**12-Oxo-ETE**

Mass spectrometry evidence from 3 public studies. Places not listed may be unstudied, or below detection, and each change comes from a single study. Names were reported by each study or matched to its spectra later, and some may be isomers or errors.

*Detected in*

• colon mucosa (Homo sapiens)  1 study
• blood serum (Mus musculus)  1 study

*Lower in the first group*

• thioglycollate-elicited peritoneal macrophages of male mice; high cholesterol/high fat diet vs normal diet, both wild type: quantified only in WT normal diet (n=9)